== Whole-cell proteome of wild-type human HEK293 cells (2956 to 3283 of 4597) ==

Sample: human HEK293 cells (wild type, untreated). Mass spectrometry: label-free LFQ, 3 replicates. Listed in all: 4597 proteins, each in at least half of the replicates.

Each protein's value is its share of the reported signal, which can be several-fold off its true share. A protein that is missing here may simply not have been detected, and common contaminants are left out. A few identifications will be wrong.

NDUFB7 — 18 ppm
TAMM41 — 18 ppm
GATC — 18 ppm
PCLAF — 18 ppm
INTS9 — 18 ppm
PLXNB2 — 18 ppm
PTER — 18 ppm
NPC1 — 18 ppm
EXOC2 — 18 ppm
GNE — 18 ppm
NDUFB4 — 18 ppm
METTL16 — 18 ppm
OTUD5 — 18 ppm
MED1 — 18 ppm
ZMYM2 — 18 ppm
PCK2 — 18 ppm
TIMMDC1 — 18 ppm
SPC24 — 18 ppm
UBQLN4 — 18 ppm
PTP4A2 — 18 ppm
UQCC1 — 18 ppm
AMPD2 — 18 ppm
LANCL2 — 18 ppm
LSM1 — 18 ppm
REEP4 — 18 ppm
KATNB1 — 18 ppm
PLBD2 — 18 ppm
RBM19 — 18 ppm
SCD — 18 ppm
TMEM70 — 18 ppm
SYPL1 — 18 ppm, found in 2 of 3
HM13 — 18 ppm
UBE2G1 — 18 ppm
GTF3C2 — 18 ppm
ARL6IP5 — 18 ppm
MKLN1 — 18 ppm
ASH2L — 17 ppm
LEMD2 — 17 ppm
RFK — 17 ppm
CCDC22 — 17 ppm
DHRS7 — 17 ppm
ACBD6 — 17 ppm
CIP2A — 17 ppm
C12orf57 — 17 ppm
EARS2 — 17 ppm
DCUN1D1 — 17 ppm
PYM1 — 17 ppm
POLR1G — 17 ppm
HSBP1 — 17 ppm
CNOT7 — 17 ppm
GINS1 — 17 ppm
NAPG — 17 ppm
IVNS1ABP — 17 ppm
ACSS1 — 17 ppm
MAPK9/MAPK10 — 17 ppm
LCMT1 — 17 ppm
APOO — 17 ppm
VPS36 — 17 ppm
RIOK2 — 17 ppm
RAP1A — 17 ppm
ITPK1 — 17 ppm
DRAP1 — 17 ppm
SEPTIN6 — 17 ppm
ARHGAP17 — 17 ppm
SGTB — 17 ppm
CCDC137 — 17 ppm
MED29 — 17 ppm
SNTB2 — 17 ppm
ASCC1 — 17 ppm
CGGBP1 — 17 ppm
RPP38 — 17 ppm
DAG1 — 17 ppm
MPHOSPH6 — 17 ppm
FDX1 — 17 ppm
MRFAP1 — 17 ppm
RRAS2 — 17 ppm
PCYT1A — 17 ppm
NISCH — 17 ppm
FOXK1 — 17 ppm
CDC34 — 17 ppm
WTAP — 17 ppm
RAF1 — 17 ppm
POLR2D — 17 ppm
CCNA2 — 17 ppm
CCNB2 — 17 ppm
MRPL55 — 17 ppm
EHMT2 — 17 ppm
ERCC6L — 17 ppm
AFG2B — 17 ppm
TPM1 — 17 ppm
CNPY3 — 17 ppm
C2orf49 — 17 ppm
HPF1 — 17 ppm
GCA — 17 ppm
TNKS1BP1 — 17 ppm
SRGAP2 — 17 ppm
NGDN — 17 ppm
GNB4 — 17 ppm
MAP2K7 — 17 ppm
NDUFA11 — 17 ppm
OTUD6B — 17 ppm
MMAB — 17 ppm
RNF114 — 17 ppm
RALGAPB — 16 ppm
KCTD3 — 16 ppm, found in 2 of 3
HACL1 — 16 ppm
FBXO17 — 16 ppm
SNAP29 — 16 ppm
RAD51 — 16 ppm
SLC38A2 — 16 ppm
TPP1 — 16 ppm
POLR3E — 16 ppm
PIK3R4 — 16 ppm
HAUS6 — 16 ppm
FAHD2A/FAHD2B — 16 ppm
NCAM1 — 16 ppm
SUN1 — 16 ppm
APOBEC3C — 16 ppm
BICD2 — 16 ppm
PVR — 16 ppm
AIDA — 16 ppm
SPTLC2 — 16 ppm
GTF2H2C — 16 ppm
PTPN13 — 16 ppm
AHCTF1 — 16 ppm
GABPA — 16 ppm
GNB1L — 16 ppm
SCAMP2 — 16 ppm
FKBP2 — 16 ppm
BAG5 — 16 ppm
HMGN2 — 16 ppm, found in 2 of 3
KIF5C — 16 ppm
TAB1 — 16 ppm
NEFL — 16 ppm
TSEN34 — 16 ppm
LIMS1 — 16 ppm
MEMO1 — 16 ppm
XIAP — 16 ppm
RAD18 — 16 ppm
MRPS15 — 16 ppm
PURA — 16 ppm
CDC20 — 16 ppm
ACYP1 — 16 ppm
RBX1 — 16 ppm
IAH1 — 16 ppm
NAF1 — 16 ppm
TTC27 — 16 ppm
KIDINS220 — 16 ppm
MAN2C1 — 16 ppm
UPF2 — 16 ppm
UBA5 — 16 ppm
CNN2 — 16 ppm
C11orf98 — 16 ppm
PPOX — 16 ppm
DHX57 — 16 ppm
SCYL1 — 16 ppm
TOR1A — 16 ppm
MED4 — 16 ppm
DCTD — 16 ppm
FCHO2 — 16 ppm
UBAP2 — 16 ppm
STRIP1 — 16 ppm
CD276 — 16 ppm
RRP8 — 16 ppm
POLR3D — 16 ppm
PI4KB — 16 ppm
SEC61B — 16 ppm
NECTIN2 — 16 ppm
C8orf33 — 16 ppm
MACROD1 — 16 ppm
ARFGAP2 — 16 ppm
LGALSL — 16 ppm
RDH14 — 16 ppm
COPS7B — 16 ppm
FADD — 16 ppm
SLC35A4 — 15 ppm
SRA1 — 15 ppm
PGGT1B — 15 ppm
ANLN — 15 ppm
UBFD1 — 15 ppm
DHTKD1 — 15 ppm
LUZP1 — 15 ppm
BASP1 — 15 ppm
MAGT1 — 15 ppm
P3H3 — 15 ppm
PPIL2 — 15 ppm
MTMR6 — 15 ppm
TUT7 — 15 ppm
HLA-B — 15 ppm
KIF21A — 15 ppm
GOSR1 — 15 ppm
DST — 15 ppm
SURF2 — 15 ppm
ATP6V0A2 — 15 ppm
ENDOG — 15 ppm
HOOK3 — 15 ppm
STXBP1 — 15 ppm
TMEM97 — 15 ppm, found in 2 of 3
SOAT1 — 15 ppm
ATG4B — 15 ppm
ISY1 — 15 ppm
BUD23 — 15 ppm
VWA8 — 15 ppm
PATL1 — 15 ppm
COX15 — 15 ppm
COX17 — 15 ppm
SASS6 — 15 ppm
TMX2 — 15 ppm
OCIAD2 — 15 ppm
ARMC1 — 15 ppm
WDR41 — 15 ppm
SPTBN2 — 15 ppm
TOR1AIP2 — 15 ppm
NDUFB5 — 15 ppm
DUSP12 — 15 ppm
AIF1L — 15 ppm
MRPS11 — 15 ppm
DIDO1 — 15 ppm
TBC1D10B — 15 ppm
TARBP1 — 15 ppm
MAP7 — 15 ppm
CELF2 — 15 ppm
EED — 15 ppm
LRRC1 — 15 ppm
MAPKAPK2 — 15 ppm
BNIP1 — 15 ppm
ARG2 — 15 ppm
SLC1A3/SLC1A6 — 15 ppm
NACC1 — 15 ppm
HIRIP3 — 15 ppm
POLR1E — 15 ppm
ADAM10 — 15 ppm
PHC2 — 15 ppm
TBC1D9B — 15 ppm
SELENBP1 — 15 ppm
LEMD3 — 15 ppm
GSK3B — 15 ppm
TMA7 — 15 ppm
SLBP — 14 ppm
CAV1 — 14 ppm
ZNF148 — 14 ppm, found in 2 of 3
CCNK — 14 ppm
HTRA2 — 14 ppm
VPS51 — 14 ppm
MAVS — 14 ppm
KHDRBS3 — 14 ppm
SCAF11 — 14 ppm
NAA35 — 14 ppm
MTMR1 — 14 ppm
HDGFL3 — 14 ppm, found in 2 of 3
BABAM2 — 14 ppm
BLM — 14 ppm
ERI1 — 14 ppm
GMPPA — 14 ppm
FOXRED2 — 14 ppm, found in 2 of 3
ZC3H18 — 14 ppm
TPBG — 14 ppm
NDUFB3 — 14 ppm
TRAF2 — 14 ppm
SLC29A1 — 14 ppm
XRN1 — 14 ppm
ASF1B — 14 ppm
SLC4A7 — 14 ppm
OSBPL11 — 14 ppm
THADA — 14 ppm
CHAC2 — 14 ppm
CASC3 — 14 ppm
ZWILCH — 14 ppm
EXOC3 — 14 ppm
PHF3 — 14 ppm
RAB5A — 14 ppm
SUN2 — 14 ppm
NCAPH2 — 14 ppm
POLR3G — 14 ppm
RPE — 14 ppm
ANKRD54 — 14 ppm
RTN4IP1 — 14 ppm
SH3BGRL — 14 ppm
AKT1 — 14 ppm
EEFSEC — 14 ppm
GEMIN7 — 14 ppm
GCFC2 — 14 ppm
MGME1 — 14 ppm
CDC45 — 14 ppm
CCDC134 — 14 ppm
BAZ2A — 14 ppm
NECAP2 — 14 ppm
SCYL2 — 14 ppm
DNAJC17 — 14 ppm
KRAS — 14 ppm
PIAS1 — 14 ppm
MYO1E — 14 ppm
RAD51C — 14 ppm
MED27 — 14 ppm
NECAP1 — 14 ppm
QRICH1 — 14 ppm
SPIN1 — 14 ppm
MRPS24 — 14 ppm
QRSL1 — 14 ppm
CREG1 — 14 ppm
RDH13 — 14 ppm
FIBP — 14 ppm
CMC1 — 14 ppm
NME4 — 14 ppm
ZFYVE16 — 14 ppm
PPHLN1 — 14 ppm
RPP40 — 14 ppm
RBBP5 — 14 ppm
GAMT — 14 ppm
ZNF593 — 14 ppm
PRKG1 — 14 ppm
SATB1 — 14 ppm
ECSIT — 14 ppm
CYFIP2 — 14 ppm
EPN1 — 14 ppm
SDF2 — 14 ppm
FIS1 — 14 ppm
MNAT1 — 14 ppm
PRPF39 — 14 ppm
USP36 — 14 ppm
DYNLT1 — 14 ppm
PIR — 14 ppm
SPOUT1 — 14 ppm
AUP1 — 14 ppm
USP48 — 14 ppm
SKA3 — 14 ppm
FAM91A1 — 14 ppm
AACS — 14 ppm